# Cald1 Caldesmon 1 in Mus musculus [E9QA15] (entries 1 to 160 of 321)

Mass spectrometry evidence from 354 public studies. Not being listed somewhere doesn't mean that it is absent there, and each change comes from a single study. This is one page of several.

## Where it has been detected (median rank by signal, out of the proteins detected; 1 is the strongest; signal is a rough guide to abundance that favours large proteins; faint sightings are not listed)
- mesangial cells | no. 18 of 3500 (1 study)
- glomeruli | no. 40 of 9700 (1 study)
- skin fibroblasts | no. 36 of 5400 (1 study)
- MC3T3 cells | no. 11 of 480 (1 study)
- large intestine | no. 58 of 7300 (1 study)
- C2C12 cells | no. 71 of 7200 (1 study)
- superior mesenteric artery | no. 44 of 2400 (1 study)
- embryonic fibroblasts | no. 72 of 6400 (13 studies, middle half 36 to 150)
- KP-1 cells | no. 55 of 3600 (1 study)
- aortic arch | no. 42 of 1700 (1 study)
- aorta | no. 45 of 1900 (5 studies, 25 to 140)
- mIMCD-3 cells | no. 72 of 4700 (1 study)
- thoracic aorta | no. 74 of 4400 (2 studies, 19 to 130)
- seminal vesicle | no. 27 of 560 (1 study)
- pulmonary artery smooth muscle cells | no. 55 of 2200 (1 study)
- kidney medullary cells | no. 78 of 4200 (1 study)
- circle of Willis | no. 82 of 4000 (1 study)
- kidney glomerulus | no. 130 of 8800 (1 study)
- colon | no. 84 of 3300 (6 studies, 40 to 100)
- abscess interface (Mus musculus with Staphylococcus aureus) | no. 69 of 2200 (1 study)
- stomach | no. 140 of 7700 (3 studies, 98 to 170)
- kidney abscess (Mus musculus with Staphylococcus aureus) | no. 74 of 2100 (1 study)
- fibroblasts | no. 130 of 6400 (2 studies, 75 to 180)
- orthotopic ovarian tumor | no. 50 of 930 (1 study)
- reprogrammed hepatocytes | no. 110 of 3800 (1 study)
- lung fibroblasts | no. 150 of 7100 (1 study)
- MH22a cells | no. 140 of 6300 (1 study)
- bEnd.3 cells | no. 130 of 5600 (1 study)
- cortical astrocytes | no. 110 of 3900 (2 studies, 22 to 200)
- forebrain | no. 160 of 7600 (1 study)
- glomerulus | no. 140 of 5300 (2 studies, 110 to 160)
- podocytes | no. 150 of 5500 (2 studies, 8 to 290)
- ileum (Mus musculus with Schistosoma mansoni) | no. 66 of 1100 (1 study)
- kidney cortex | no. 87 of 1800 (1 study)
- intestine | no. 190 of 6000 (4 studies, 100 to 1900)
- distal colon | no. 220 of 6000 (1 study)
- ileum | no. 120 of 1600 (3 studies, 70 to 430)
- KPK cells | no. 180 of 3700 (1 study)
- LLC cells | no. 230 of 5500 (1 study)
- glomerular endothelial cells | no. 210 of 4000 (1 study)
- jejunum | no. 250 of 5500 (2 studies, 110 to 390)
- LM3 cells | no. 280 of 5800 (1 study)
- iKras PDAC cells | no. 280 of 5100 (1 study)
- small intestine | no. 220 of 2900 (2 studies, 81 to 360)
- CGR8 cells | no. 320 of 6000 (1 study)
- CT26 cells | no. 190 of 2100 (1 study)
- spleen | no. 360 of 7000 (6 studies, 93 to 3900)
- spinal cord neural stem cells | no. 330 of 5400 (1 study)
- cultured microglia | no. 380 of 7000 (1 study)
- lung | no. 350 of 5800 (13 studies, middle half 280 to 410)
- proximal colon | no. 360 of 5900 (1 study)
- alveolar type 2 cells | no. 290 of 3700 (1 study)
- cecal submucosal edema | no. 220 of 2100 (1 study)
- pancreatic ductal adenocarcinoma xenograft (Homo sapiens with Mus musculus) | no. 260 of 2800 (1 study)
- ML-1 cells | no. 420 of 7000 (1 study)
- hepatocytes | no. 440 of 7100 (2 studies, 360 to 520)
- liver sinusoidal endothelial cells | no. 450 of 6500 (1 study)
- hepatoma cells | no. 530 of 8600 (1 study)
- NIH-3T3 cells | no. 310 of 2600 (4 studies, 73 to 580)
- cortico-hippocampal neurons | no. 380 of 4000 (1 study)
- primary myoblasts | no. 440 of 5000 (2 studies, 360 to 520)
- subcutaneous white adipose tissue | no. 530 of 6100 (1 study)
- gonadal adipose tissue | no. 550 of 6400 (1 study)
- lung tumor-derived cells | no. 290 of 1800 (1 study)
- TtT/GF cells | no. 300 of 2000 (1 study)
- Pfa1 cells | no. 440 of 4100 (1 study)
- pancreatic islets | no. 590 of 5900 (3 studies, 430 to 1500)
- kidney (Mus musculus with Mouse kidney parvovirus) | no. 360 of 2100 (1 study)
- brain endothelial cells | no. 460 of 3100 (7 studies, 130 to 600)
- kidney | no. 630 of 5800 (12 studies, middle half 330 to 1100)
- EpH4 cells | no. 400 of 1800 (1 study)
- testis | no. 690 of 5100 (6 studies, 280 to 1600)
- 3T3-L1 adipocytes | no. 530 of 3000 (1 study)
- muscle | no. 580 of 3500 (1 study)
- gonadal white adipocytes | no. 870 of 7600 (1 study)
- cancer-associated fibroblasts | no. 760 of 5500 (1 study)
- B16 cells | no. 790 of 5600 (1 study)
- liver endothelial cells | no. 680 of 4100 (1 study)
- liver | no. 780 of 4800 (47 studies, middle half 440 to 1000)
- cerebral microvessels | no. 560 of 2300 (1 study)
- right atrium | no. 890 of 5500 (1 study)
- spinal cord stem cell cultures | no. 870 of 4900 (1 study)
- left atrium | no. 950 of 5500 (1 study)
- left ventricle | no. 900 of 4900 (2 studies, 870 to 930)
- periodontal ligament | no. 290 of 500 (1 study)
- right ventricle | no. 950 of 5000 (2 studies, 920 to 990)
- skin | no. 720 of 2700 (3 studies, 270 to 1200)
- pancreatic epithelial cells | no. 1000 of 5400 (1 study)
- skeletal muscle | no. 830 of 3200 (8 studies, middle half 780 to 1400)
- head | no. 1100 of 5800 (1 study)
- heart | no. 910 of 3800 (24 studies, middle half 640 to 1300)
- posterior presomitic mesoderm | no. 1300 of 7400 (1 study)
- AML12 cells | no. 920 of 3900 (2 studies, 500 to 1400)
- cortical projection neurons | no. 570 of 1400 (1 study)
- pancreatic cancer cells | no. 1300 of 7100 (1 study)
- somites | no. 1400 of 7500 (1 study)
- back skin | no. 1000 of 3600 (1 study)
- soleus muscle | no. 1200 of 5100 (2 studies, 870 to 1500)
- NCU10K cells | no. 1000 of 3600 (1 study)
- anterior presomitic mesoderm | no. 1500 of 7500 (1 study)
- kidney tubules | no. 1400 of 6100 (2 studies, 1200 to 1600)
- Hepa 1-6 cells | no. 1300 of 4500 (1 study)
- forepaw | no. 1100 of 3500 (1 study)
- astrocytes | no. 1500 of 6200 (1 study)
- bone marrow | no. 1800 of 7600 (2 studies, 1400 to 2200)
- pancreas | no. 1800 of 7900 (1 study)
- embryonic stem cells | no. 1500 of 5000 (8 studies, middle half 1200 to 1700)
- cerebrospinal fluid | no. 910 of 1800 (1 study)
- peritoneal macrophages | no. 1700 of 6800 (1 study)
- tail tendon | no. 1000 of 2300 (1 study)
- neural stem cells | no. 1100 of 2400 (2 studies, 760 to 1400)
- gastrocnemius muscle | no. 1600 of 4700 (2 studies, 1200 to 2000)
- heart infarct border zone | no. 1300 of 2900 (1 study)
- peritoneal exudate cells | no. 1600 of 4700 (1 study)
- thalamus | no. 2300 of 8800 (1 study)
- embryo | no. 1800 of 5700 (1 study)
- lens fiber cells | no. 1200 of 2300 (1 study)
- back skin dermis | no. 1100 of 1900 (1 study)
- cerebellum | no. 1800 of 4800 (6 studies, 1500 to 3600)
- adipose tissue | no. 2100 of 6500 (1 study)
- blood myeloid cells | no. 2100 of 6000 (1 study)
- Purkinje cells | no. 1400 of 2600 (1 study)
- midbrain | no. 1900 of 5100 (1 study)
- olfactory bulb | no. 1900 of 4800 (2 studies, 1700 to 2000)
- nucleus pulposus | no. 1800 of 4300 (1 study)
- brain | no. 2200 of 5800 (21 studies, middle half 1400 to 3000)
- ear dermis | no. 1300 of 2000 (1 study)
- tibialis anterior muscle | no. 1400 of 2500 (2 studies, 1300 to 1600)
- tendon | no. 1400 of 2300 (1 study)
- microglia | no. 2300 of 6300 (3 studies, 1100 to 2800)
- neural progenitor cells | no. 2400 of 6300 (1 study)
- blood basophils | no. 1800 of 3700 (1 study)
- cerebral cortex | no. 2400 of 6700 (6 studies, 2000 to 3100)
- triceps brachii muscle | no. 1300 of 2000 (1 study)
- prefrontal cortex | no. 2300 of 5600 (4 studies, 1800 to 2800)
- lineage-negative bone marrow cells | no. 1900 of 4000 (1 study)
- lung neutrophils | no. 2000 of 3800 (1 study)
- femur | no. 2600 of 6200 (1 study)
- forearm bone | no. 2600 of 6400 (1 study)
- quadriceps muscle | no. 1800 of 3100 (3 studies, 1300 to 2200)
- cortex | no. 2700 of 6700 (1 study)
- hippocampus | no. 2500 of 5800 (17 studies, middle half 1900 to 2800)
- dentate gyrus | no. 2300 of 4700 (1 study)
- neocortex | no. 2400 of 5100 (1 study)
- calvaria | no. 2300 of 4600 (1 study)
- hypothalamus | no. 2700 of 6200 (4 studies, 2200 to 3800)
- hippocampal neurons | no. 3000 of 7300 (2 studies, 820 to 5200)
- splenic red pulp macrophages | no. 2800 of 6400 (1 study)
- thymus | no. 3200 of 8000 (1 study)
- striatum | no. 2600 of 5100 (5 studies, 2500 to 3200)
- embryonic cerebral cortex | no. 2800 of 6200 (2 studies, 2400 to 3300)
- synovial fluid cells | no. 2100 of 3100 (1 study)
- immortalized bone marrow-derived macrophages | no. 2100 of 3000 (1 study)
- peritoneal mast cells | no. 2600 of 4700 (1 study)
- BV-2 cells | no. 3000 of 6000 (3 studies, 1400 to 3600)
- bone marrow-derived macrophages | no. 3200 of 6400 (2 studies, 2200 to 4200)
- IMG microglial cells | no. 3800 of 7700 (2 studies, 3600 to 3900)
- gastruloids | no. 3300 of 5000 (1 study)
- mini-oocytes | no. 3900 of 6000 (1 study)
- CD4+ T cells | no. 4500 of 7200 (4 studies, 3700 to 4900)